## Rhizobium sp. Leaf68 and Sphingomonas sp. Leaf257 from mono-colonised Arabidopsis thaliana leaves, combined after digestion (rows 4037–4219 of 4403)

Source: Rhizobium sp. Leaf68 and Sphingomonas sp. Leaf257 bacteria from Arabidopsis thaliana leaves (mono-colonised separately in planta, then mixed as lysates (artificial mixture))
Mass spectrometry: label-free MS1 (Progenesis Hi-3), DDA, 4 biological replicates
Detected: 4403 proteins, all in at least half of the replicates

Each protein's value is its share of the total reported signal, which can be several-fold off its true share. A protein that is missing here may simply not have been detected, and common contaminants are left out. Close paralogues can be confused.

| id | description | matched species | share (ppm) | seen in |
| --- | --- | --- | --- | --- |
| 1736231.3.peg.3384 | Gluconolactonase (EC 3.1.1.17) | Rhizobium sp. Leaf68 | 1.9 | 4/4 |
| 1736231.3.peg.4583 | hypothetical protein | Rhizobium sp. Leaf68 | 1.9 | 4/4 |
| 1736231.3.peg.3363 | Amidase family protein Atu4441 | Rhizobium sp. Leaf68 | 1.9 | 4/4 |
| 1736231.3.peg.693 | Uracil-DNA glycosylase, family 4 (EC 3.2.2.27) | Rhizobium sp. Leaf68 | 1.9 | 4/4 |
| 1736231.3.peg.3923 | Dihydrofolate synthase (EC 6.3.2.12) @ Folylpolyglutamate synthase (EC 6.3.2.17) | Rhizobium sp. Leaf68 | 1.9 | 4/4 |
| 1736231.3.peg.371 | hypothetical protein | Rhizobium sp. Leaf68 | 1.9 | 4/4 |
| 1736309.3.peg.2925 | Cytochrome d ubiquinol oxidase subunit I (EC 1.10.3.-) | Sphingomonas sp. Leaf257 | 1.9 | 4/4 |
| 1736231.3.peg.4141 | hypothetical protein | Rhizobium sp. Leaf68 | 1.9 | 4/4 |
| 1736309.3.peg.98 | hypothetical protein | Sphingomonas sp. Leaf257 | 1.9 | 4/4 |
| 1736309.3.peg.2724 | hypothetical protein | Sphingomonas sp. Leaf257 | 1.9 | 4/4 |
| 1736231.3.peg.1657 | FIG005069: Hypothetical protein | Rhizobium sp. Leaf68 | 1.9 | 4/4 |
| 1736309.3.peg.1040 | Endo-1,4-beta-xylanase (EC 3.2.1.8) | Sphingomonas sp. Leaf257 | 1.9 | 4/4 |
| 1736231.3.peg.2431 | Peptidase family M23 | Rhizobium sp. Leaf68 | 1.8 | 4/4 |
| 1736309.3.peg.1300 | Alpha-glucosidase (EC 3.2.1.20) | Sphingomonas sp. Leaf257 | 1.8 | 4/4 |
| 1736309.3.peg.3311 | hypothetical protein | Sphingomonas sp. Leaf257 | 1.8 | 3/4 |
| 1736231.3.peg.1860 | hypothetical protein | Rhizobium sp. Leaf68 | 1.8 | 4/4 |
| 1736231.3.peg.2771 | Putative glycosyl hydrolase of unknown function (DUF1680) | Rhizobium sp. Leaf68 | 1.8 | 4/4 |
| 1736309.3.peg.2696 | Translation elongation factor 1 alpha subunit | Sphingomonas sp. Leaf257 | 1.8 | 4/4 |
| 1736231.3.peg.1787 | FIG003620: Proteophosphoglycan precursor | Rhizobium sp. Leaf68 | 1.8 | 4/4 |
| 1736309.3.peg.268 | hypothetical protein | Sphingomonas sp. Leaf257 | 1.8 | 4/4 |
| 1736231.3.peg.3354 | D-ribulokinase (EC 2.7.1.47) | Rhizobium sp. Leaf68 | 1.8 | 4/4 |
| 1736231.3.peg.3390 | Heme oxygenase HemO, associated with heme uptake | Rhizobium sp. Leaf68 | 1.8 | 4/4 |
| 1736231.3.peg.3103 | Ureidoglycolate dehydrogenase (EC 1.1.1.154) | Rhizobium sp. Leaf68 | 1.8 | 4/4 |
| 1736231.3.peg.2513 | Alpha-ketoglutarate-dependent dioxygenase AlkB (EC 1.14.11.33) | Rhizobium sp. Leaf68 | 1.7 | 4/4 |
| 1736309.3.peg.3441 | hypothetical protein | Sphingomonas sp. Leaf257 | 1.7 | 4/4 |
| 1736231.3.peg.1815 | Peptidyl-tRNA hydrolase (EC 3.1.1.29) | Rhizobium sp. Leaf68 | 1.7 | 4/4 |
| 1736231.3.peg.1309 | Creatinine amidohydrolase (EC 3.5.2.10) | Rhizobium sp. Leaf68 | 1.7 | 4/4 |
| 1736309.3.peg.72 | hypothetical protein | Sphingomonas sp. Leaf257 | 1.7 | 4/4 |
| 1736231.3.peg.2553 | hypothetical protein | Rhizobium sp. Leaf68 | 1.7 | 4/4 |
| 1736231.3.peg.687 | dNTP triphosphohydrolase, broad substrate specificity | Rhizobium sp. Leaf68 | 1.7 | 4/4 |
| 1736309.3.peg.4014 | Phospholipase C (EC 3.1.4.3) | Sphingomonas sp. Leaf257 | 1.7 | 3/4 |
| 1736309.3.peg.1104 | Xylan 1,4-beta-xylosidase (EC 3.2.1.37) | Sphingomonas sp. Leaf257 | 1.7 | 4/4 |
| 1736231.3.peg.4225 | Nitrate ABC transporter, substrate-binding protein | Rhizobium sp. Leaf68 | 1.7 | 4/4 |
| 1736231.3.peg.4476 | hypothetical protein | Rhizobium sp. Leaf68 | 1.7 | 4/4 |
| 1736231.3.peg.3855 | DNA polymerase III delta subunit (EC 2.7.7.7) | Rhizobium sp. Leaf68 | 1.7 | 4/4 |
| 1736231.3.peg.2279 | Hydantoin racemase (EC 5.1.99.5) | Rhizobium sp. Leaf68 | 1.7 | 4/4 |
| 1736231.3.peg.1680 | Transcriptional regulator, MarR family | Rhizobium sp. Leaf68 | 1.7 | 4/4 |
| 1736309.3.peg.3351 | Site-specific tyrosine recombinase XerD | Sphingomonas sp. Leaf257 | 1.7 | 4/4 |
| 1736231.3.peg.1311 | Regulator of phosphoenolpyruvate carboxykinase (pkaR) | Rhizobium sp. Leaf68 | 1.6 | 4/4 |
| 1736231.3.peg.4319 | Type I restriction-modification system, specificity subunit S | Rhizobium sp. Leaf68 | 1.6 | 4/4 |
| 1736231.3.peg.3217 | N-formylglutamate deformylase (EC 3.5.1.68) | Rhizobium sp. Leaf68 | 1.6 | 4/4 |
| 1736231.3.peg.3905 | Dephospho-CoA kinase (EC 2.7.1.24) | Rhizobium sp. Leaf68 | 1.6 | 4/4 |
| 1736309.3.peg.1017 | Response regulator NasT | Sphingomonas sp. Leaf257 | 1.6 | 4/4 |
| 1736231.3.peg.2986 | Unknown pentose utilization regulator 2, DeoR family | Rhizobium sp. Leaf68 | 1.6 | 4/4 |
| 1736309.3.peg.2801 | 23S rRNA (adenine(2503)-C(2))-methyltransferase @ tRNA (adenine(37)-C(2))-methyltransferase (EC 2.1.1.192) | Sphingomonas sp. Leaf257 | 1.6 | 4/4 |
| 1736231.3.peg.454 | Agmatinase (EC 3.5.3.11) | Rhizobium sp. Leaf68 | 1.6 | 4/4 |
| 1736231.3.peg.3276 | Transcriptional regulator, GntR family | Rhizobium sp. Leaf68 | 1.6 | 4/4 |
| 1736231.3.peg.1605 | Flagellar protein FliJ | Rhizobium sp. Leaf68 | 1.6 | 4/4 |
| 1736309.3.peg.2606 | Glycosyl hydrolase family 1 / dTDP-4-dehydrorhamnose reductase (EC 1.1.1.133) | Sphingomonas sp. Leaf257 | 1.6 | 4/4 |
| 1736231.3.peg.4440 | Transcriptional regulator, AsnC family | Rhizobium sp. Leaf68 | 1.6 | 4/4 |
| 1736309.3.peg.4256 | Triosephosphate isomerase (EC 5.3.1.1) | Sphingomonas sp. Leaf257 | 1.6 | 4/4 |
| 1736231.3.peg.4407 | FIG00450081: hypothetical protein | Rhizobium sp. Leaf68 | 1.5 | 4/4 |
| 1736231.3.peg.4275 | Sialic acid utilization regulator, RpiR family | Rhizobium sp. Leaf68 | 1.5 | 4/4 |
| 1736231.3.peg.1123 | Flagellar motor switch protein FliM | Rhizobium sp. Leaf68 | 1.5 | 4/4 |
| 1736231.3.peg.1085 | Flagellar biosynthesis protein FlhA | Rhizobium sp. Leaf68 | 1.5 | 4/4 |
| 1736231.3.peg.3670 | Metal-binding protein ZinT | Rhizobium sp. Leaf68 | 1.5 | 4/4 |
| 1736231.3.peg.4266 | putative cupin domain protein | Rhizobium sp. Leaf68 | 1.5 | 4/4 |
| 1736231.3.peg.3639 | Putative acyl-CoA dehydrogenase | Rhizobium sp. Leaf68 | 1.5 | 4/4 |
| 1736309.3.peg.887 | hypothetical protein | Sphingomonas sp. Leaf257 | 1.5 | 4/4 |
| 1736231.3.peg.3385 | Methyl-accepting chemotaxis sensor/transducer protein | Rhizobium sp. Leaf68 | 1.5 | 4/4 |
| 1736231.3.peg.2467 | Hydrolase, alpha/beta fold family | Rhizobium sp. Leaf68 | 1.4 | 4/4 |
| 1736231.3.peg.2389 | ABC-type antimicrobial peptide transport system, ATPase component | Rhizobium sp. Leaf68 | 1.4 | 3/4 |
| 1736231.3.peg.535 | Dihydroxy-acid dehydratase (EC 4.2.1.9) | Rhizobium sp. Leaf68 | 1.4 | 4/4 |
| 1736231.3.peg.1656 | Cyclopropane-fatty-acyl-phospholipid synthase-like protein, clusters with FIG005069 | Rhizobium sp. Leaf68 | 1.4 | 4/4 |
| 1736231.3.peg.2664 | Transcriptional regulator | Rhizobium sp. Leaf68 | 1.4 | 4/4 |
| 1736309.3.peg.4296 | RND efflux system, inner membrane transporter | Sphingomonas sp. Leaf257 | 1.4 | 4/4 |
| 1736231.3.peg.3071 | Cytochrome oxidase biogenesis protein Surf1, facilitates heme A insertion | Rhizobium sp. Leaf68 | 1.4 | 4/4 |
| 1736231.3.peg.2374 | Ferric iron ABC transporter, permease protein | Rhizobium sp. Leaf68 | 1.4 | 4/4 |
| 1736309.3.peg.3385 | Xylan 1,4-beta-xylosidase (EC 3.2.1.37) | Sphingomonas sp. Leaf257 | 1.4 | 4/4 |
| 1736309.3.peg.3391 | putative secreted protein | Sphingomonas sp. Leaf257 | 1.4 | 4/4 |
| 1736231.3.peg.4324 | hypothetical protein | Rhizobium sp. Leaf68 | 1.4 | 4/4 |
| 1736309.3.peg.3718 | Transcriptional regulator of maltose utilization, LacI family | Sphingomonas sp. Leaf257 | 1.4 | 4/4 |
| 1736231.3.peg.3063 | Formamidopyrimidine-DNA glycosylase (EC 3.2.2.23) | Rhizobium sp. Leaf68 | 1.4 | 4/4 |
| 1736309.3.peg.3048 | Limit dextrin alpha-1,6-maltotetraose-hydrolase (EC 3.2.1.196) | Sphingomonas sp. Leaf257 | 1.3 | 4/4 |
| 1736231.3.peg.3244 | Histidine ABC transporter, ATP-binding protein | Rhizobium sp. Leaf68 | 1.3 | 4/4 |
| 1736309.3.peg.1189 | Transcriptional regulator, MerR family | Sphingomonas sp. Leaf257 | 1.3 | 4/4 |
| 1736309.3.peg.166 | General secretion pathway protein E | Sphingomonas sp. Leaf257 | 1.3 | 4/4 |
| 1736231.3.peg.594 | hypothetical protein | Rhizobium sp. Leaf68 | 1.3 | 4/4 |
| 1736231.3.peg.2052 | ABC transporter, ATP-binding protein (cluster 1, maltose/g3p/polyamine/iron) | Rhizobium sp. Leaf68 | 1.3 | 4/4 |
| 1736309.3.peg.100 | Altronate oxidoreductase (EC 1.1.1.58) | Sphingomonas sp. Leaf257 | 1.3 | 4/4 |
| 1736231.3.peg.3326 | ATP-dependent DNA ligase (EC 6.5.1.1) clustered with Ku protein, LigD | Rhizobium sp. Leaf68 | 1.3 | 4/4 |
| 1736231.3.peg.1170 | hypothetical protein | Rhizobium sp. Leaf68 | 1.3 | 4/4 |
| 1736309.3.peg.3106 | Dihydrofolate reductase (EC 1.5.1.3) | Sphingomonas sp. Leaf257 | 1.3 | 3/4 |
| 1736309.3.peg.191 | hypothetical protein | Sphingomonas sp. Leaf257 | 1.3 | 3/4 |
| 1736231.3.peg.240 | Putative formate dehydrogenase oxidoreductase protein | Rhizobium sp. Leaf68 | 1.3 | 4/4 |
| 1736309.3.peg.1729 | hypothetical protein | Sphingomonas sp. Leaf257 | 1.3 | 4/4 |
| 1736231.3.peg.4097 | Thiol:disulfide oxidoreductase TlpA | Rhizobium sp. Leaf68 | 1.3 | 4/4 |
| 1736309.3.peg.3885 | Error-prone repair homolog of DNA polymerase III alpha subunit (EC 2.7.7.7) | Sphingomonas sp. Leaf257 | 1.3 | 4/4 |
| 1736231.3.peg.3070 | Phosphopentomutase (EC 5.4.2.7) | Rhizobium sp. Leaf68 | 1.3 | 4/4 |
| 1736231.3.peg.394 | Rossmann fold nucleotide-binding protein Smf possibly involved in DNA uptake | Rhizobium sp. Leaf68 | 1.3 | 4/4 |
| 1736231.3.peg.3152 | Purine nucleoside phosphorylase (EC 2.4.2.1) | Rhizobium sp. Leaf68 | 1.3 | 4/4 |
| 1736231.3.peg.311 | hypothetical protein | Rhizobium sp. Leaf68 | 1.3 | 4/4 |
| 1736309.3.peg.4143 | hypothetical protein | Sphingomonas sp. Leaf257 | 1.3 | 4/4 |
| 1736309.3.peg.1859 | hypothetical protein | Sphingomonas sp. Leaf257 | 1.3 | 4/4 |
| 1736309.3.peg.3312 | hypothetical protein | Sphingomonas sp. Leaf257 | 1.3 | 4/4 |
| 1736309.3.peg.2464 | diguanylate cyclase/phosphodiesterase (GGDEF & EAL domains) with PAS/PAC sensor(s) | Sphingomonas sp. Leaf257 | 1.3 | 4/4 |
| 1736231.3.peg.4184 | LSU rRNA pseudouridine(746) synthase (EC 5.4.99.29) @ tRNA pseudouridine(32) synthase (EC 5.4.99.28) | Rhizobium sp. Leaf68 | 1.2 | 3/4 |
| 1736309.3.peg.1697 | hypothetical protein | Sphingomonas sp. Leaf257 | 1.2 | 4/4 |
| 1736231.3.peg.300 | Acid-resistant locus arl7 | Rhizobium sp. Leaf68 | 1.2 | 4/4 |
| 1736231.3.peg.982 | hypothetical protein | Rhizobium sp. Leaf68 | 1.2 | 4/4 |
| 1736309.3.peg.3408 | Bll6585 protein | Sphingomonas sp. Leaf257 | 1.2 | 4/4 |
| 1736231.3.peg.1555 | hypothetical protein | Rhizobium sp. Leaf68 | 1.2 | 4/4 |
| 1736231.3.peg.2024 | Bipolar DNA helicase HerA | Rhizobium sp. Leaf68 | 1.2 | 4/4 |
| 1736309.3.peg.2423 | hypothetical protein | Sphingomonas sp. Leaf257 | 1.2 | 4/4 |
| 1736309.3.peg.105 | hypothetical protein | Sphingomonas sp. Leaf257 | 1.2 | 4/4 |
| 1736231.3.peg.3085 | hypothetical protein | Rhizobium sp. Leaf68 | 1.2 | 4/4 |
| 1736231.3.peg.1571 | Tricarboxylate transport sensor protein TctE | Rhizobium sp. Leaf68 | 1.2 | 4/4 |
| 1736231.3.peg.397 | hypothetical protein | Rhizobium sp. Leaf68 | 1.2 | 4/4 |
| 1736309.3.peg.3381 | Glucan 1,4-beta-glucosidase | Sphingomonas sp. Leaf257 | 1.2 | 4/4 |
| 1736309.3.peg.1029 | Xylanase | Sphingomonas sp. Leaf257 | 1.2 | 4/4 |
| 1736231.3.peg.3735 | Pterin-4-alpha-carbinolamine dehydratase (EC 4.2.1.96) | Rhizobium sp. Leaf68 | 1.2 | 3/4 |
| 1736309.3.peg.1464 | TonB-dependent receptor | Sphingomonas sp. Leaf257 | 1.2 | 4/4 |
| 1736231.3.peg.1547 | GGDEF domain/EAL domain protein | Rhizobium sp. Leaf68 | 1.2 | 4/4 |
| 1736231.3.peg.3910 | Membrane-bound lytic murein transglycosylase A | Rhizobium sp. Leaf68 | 1.2 | 4/4 |
| 1736309.3.peg.2646 | hypothetical protein | Sphingomonas sp. Leaf257 | 1.2 | 4/4 |
| 1736309.3.peg.4159 | hypothetical protein | Sphingomonas sp. Leaf257 | 1.2 | 4/4 |
| 1736231.3.peg.4197 | Beta-1,3-glucosyltransferase | Rhizobium sp. Leaf68 | 1.1 | 4/4 |
| 1736231.3.peg.923 | Enoyl-CoA hydratase (EC 4.2.1.17) | Rhizobium sp. Leaf68 | 1.1 | 4/4 |
| 1736231.3.peg.4438 | Ornithine cyclodeaminase (EC 4.3.1.12) | Rhizobium sp. Leaf68 | 1.1 | 4/4 |
| 1736309.3.peg.1711 | Signal transduction histidine kinase CheA | Sphingomonas sp. Leaf257 | 1.1 | 3/4 |
| 1736231.3.peg.24 | Glutamine ABC transporter, substrate-binding protein GlnH | Rhizobium sp. Leaf68 | 1.1 | 4/4 |
| 1736309.3.peg.708 | A/G-specific adenine glycosylase (EC 3.2.2.-) | Sphingomonas sp. Leaf257 | 1.1 | 4/4 |
| 1736231.3.peg.4241 | Pentapeptide repeat family protein | Rhizobium sp. Leaf68 | 1.1 | 4/4 |
| 1736231.3.peg.1274 | Rhodanese domain protein UPF0176, cyanobacterial/alphaproteobacterial subgroup | Rhizobium sp. Leaf68 | 1.1 | 4/4 |
| 1736231.3.peg.4522 | ABC-type amino acid transport/signal transduction system, periplasmic component/domain | Rhizobium sp. Leaf68 | 1.1 | 4/4 |
| 1736309.3.peg.3380 | Acetyl esterase (EC 3.1.1.-) | Sphingomonas sp. Leaf257 | 1.1 | 4/4 |
| 1736309.3.peg.1704 | Carbonic anhydrase, beta class (EC 4.2.1.1) | Sphingomonas sp. Leaf257 | 1.1 | 4/4 |
| 1736231.3.peg.749 | Multimodular transpeptidase-transglycosylase (EC 2.4.1.129) (EC 3.4.-.-) | Rhizobium sp. Leaf68 | 1.1 | 4/4 |
| 1736309.3.peg.90 | hypothetical protein | Sphingomonas sp. Leaf257 | 1.1 | 4/4 |
| 1736231.3.peg.2482 | Oligopeptide ABC transporter, permease protein OppC (TC 3.A.1.5.1) | Rhizobium sp. Leaf68 | 1.1 | 4/4 |
| 1736231.3.peg.1908 | L-Proline/Glycine betaine transporter ProP | Rhizobium sp. Leaf68 | 1.1 | 3/4 |
| 1736231.3.peg.3179 | hypothetical protein | Rhizobium sp. Leaf68 | 1.1 | 3/4 |
| 1736309.3.peg.49 | Peptidoglycan lipid II flippase MurJ | Sphingomonas sp. Leaf257 | 1.1 | 3/4 |
| 1736231.3.peg.610 | Glyoxalase family protein | Rhizobium sp. Leaf68 | 1 | 4/4 |
| 1736309.3.peg.3762 | hypothetical protein | Sphingomonas sp. Leaf257 | 1 | 4/4 |
| 1736231.3.peg.2915 | T6SS component TssF (ImpG/VasA) | Rhizobium sp. Leaf68 | 1 | 4/4 |
| 1736231.3.peg.630 | Bll5864 protein | Rhizobium sp. Leaf68 | 1 | 2/4 |
| 1736231.3.peg.3699 |  | Rhizobium sp. Leaf68 | 1 | 4/4 |
| 1736231.3.peg.2338 | Mll5128 protein | Rhizobium sp. Leaf68 | 1 | 4/4 |
| 1736231.3.peg.1798 | Sodium-dependent phosphate transporter | Rhizobium sp. Leaf68 | 1 | 3/4 |
| 1736231.3.peg.2023 | tRNA dimethylallyltransferase (EC 2.5.1.75) | Rhizobium sp. Leaf68 | 1 | 4/4 |
| 1736231.3.peg.3226 | Phosphonate ABC transporter permease protein PhnE1 (TC 3.A.1.9.1) | Rhizobium sp. Leaf68 | 1 | 4/4 |
| 1736231.3.peg.4569 | hypothetical protein | Rhizobium sp. Leaf68 | 1 | 4/4 |
| 1736231.3.peg.2672 | FIG003437: hypothetical with DnaJ-like domain | Rhizobium sp. Leaf68 | 1 | 4/4 |
| 1736309.3.peg.4046 | Methyl-accepting chemotaxis sensor/transducer protein | Sphingomonas sp. Leaf257 | 1 | 4/4 |
| 1736231.3.peg.3401 | Hydroxyacylglutathione hydrolase (EC 3.1.2.6) | Rhizobium sp. Leaf68 | 1 | 4/4 |
| 1736231.3.peg.180 | tRNA-dihydrouridine synthase DusB | Rhizobium sp. Leaf68 | 0.99 | 4/4 |
| 1736231.3.peg.2547 |  | Rhizobium sp. Leaf68 | 0.99 | 4/4 |
| 1736231.3.peg.3841 | FIG004427 (not subsystem-based): hypothetical protein | Rhizobium sp. Leaf68 | 0.99 | 3/4 |
| 1736309.3.peg.2607 | hypothetical protein | Sphingomonas sp. Leaf257 | 0.97 | 4/4 |
| 1736231.3.peg.2702 | 3-ketoacyl-CoA thiolase (EC 2.3.1.16) @ Acetyl-CoA acetyltransferase (EC 2.3.1.9) | Rhizobium sp. Leaf68 | 0.97 | 4/4 |
| 1736309.3.peg.2815 | Hydrolase, alpha/beta fold family | Sphingomonas sp. Leaf257 | 0.95 | 3/4 |
| 1736231.3.peg.324 | Dihydroneopterin aldolase (EC 4.1.2.25) | Rhizobium sp. Leaf68 | 0.95 | 3/4 |
| 1736309.3.peg.4106 | Outer membrane component of TAM transport system | Sphingomonas sp. Leaf257 | 0.95 | 4/4 |
| 1736231.3.peg.1132 | Peptidase, M23/M37 family | Rhizobium sp. Leaf68 | 0.95 | 4/4 |
| 1736231.3.peg.698 | hypothetical protein | Rhizobium sp. Leaf68 | 0.95 | 4/4 |
| 1736309.3.peg.3862 | hypothetical protein | Sphingomonas sp. Leaf257 | 0.94 | 4/4 |
| 1736309.3.peg.2420 | hypothetical protein | Sphingomonas sp. Leaf257 | 0.92 | 3/4 |
| 1736231.3.peg.4518 | FIG00985384: hypothetical protein | Rhizobium sp. Leaf68 | 0.91 | 4/4 |
| 1736231.3.peg.4358 | 3-hydroxypropionate dehydrogenase DddA, flavin-containing (EC 1.1.1.59) | Rhizobium sp. Leaf68 | 0.91 | 4/4 |
| 1736309.3.peg.2685 | Propionyl-CoA carboxylase biotin-containing subunit (EC 6.4.1.3) | Sphingomonas sp. Leaf257 | 0.91 | 4/4 |
| 1736309.3.peg.2582 | hypothetical protein | Sphingomonas sp. Leaf257 | 0.9 | 3/4 |
| 1736231.3.peg.4046 | Glutamate synthase | Rhizobium sp. Leaf68 | 0.9 | 4/4 |
| 1736231.3.peg.917 | TPR domain protein | Rhizobium sp. Leaf68 | 0.89 | 4/4 |
| 1736231.3.peg.631 | hypothetical protein | Rhizobium sp. Leaf68 | 0.89 | 4/4 |
| 1736309.3.peg.1655 | hypothetical protein | Sphingomonas sp. Leaf257 | 0.87 | 2/4 |
| 1736231.3.peg.230 | Cytochrome c oxidase (cbb3-type) subunit CcoO (EC 1.9.3.1) | Rhizobium sp. Leaf68 | 0.86 | 4/4 |
| 1736231.3.peg.3551 | Alanylphosphatidylglycerol synthase (EC 2.3.2.11) | Rhizobium sp. Leaf68 | 0.85 | 4/4 |
| 1736309.3.peg.1671 | DNA primase DnaG | Sphingomonas sp. Leaf257 | 0.85 | 4/4 |
| 1736231.3.peg.2725 | Transcriptional regulator, LacI family | Rhizobium sp. Leaf68 | 0.85 | 4/4 |
| 1736231.3.peg.3000 | hypothetical protein | Rhizobium sp. Leaf68 | 0.84 | 4/4 |
| 1736309.3.peg.3818 | hypothetical protein | Sphingomonas sp. Leaf257 | 0.83 | 3/4 |
| 1736231.3.peg.919 | Methyl-accepting chemotaxis protein | Rhizobium sp. Leaf68 | 0.82 | 4/4 |
| 1736309.3.peg.1781 | Cytochrome c oxidase polypeptide II (EC 1.9.3.1) | Sphingomonas sp. Leaf257 | 0.81 | 4/4 |
| 1736231.3.peg.3396 | Cytochrome P450 | Rhizobium sp. Leaf68 | 0.79 | 4/4 |
| 1736231.3.peg.4584 | hypothetical protein | Rhizobium sp. Leaf68 | 0.79 | 4/4 |
| 1736309.3.peg.4011 | hypothetical protein | Sphingomonas sp. Leaf257 | 0.76 | 4/4 |
| 1736231.3.peg.1200 | hypothetical protein | Rhizobium sp. Leaf68 | 0.75 | 4/4 |
| 1736231.3.peg.3211 | Transcriptional regulator, MarR family | Rhizobium sp. Leaf68 | 0.75 | 4/4 |
| 1736231.3.peg.1022 | Glycolate dehydrogenase (EC 1.1.99.14), iron-sulfur subunit GlcF | Rhizobium sp. Leaf68 | 0.75 | 4/4 |
| 1736309.3.peg.1695 | FIG00636713: repeated hypothetical protein | Sphingomonas sp. Leaf257 | 0.75 | 4/4 |
| 1736231.3.peg.593 | CDP-diacylglycerol--serine O-phosphatidyltransferase (EC 2.7.8.8) @ Archaetidylserine synthase (EC 2.7.8.38) | Rhizobium sp. Leaf68 | 0.75 | 4/4 |
| 1736231.3.peg.1552 | Integral membrane protein | Rhizobium sp. Leaf68 | 0.74 | 4/4 |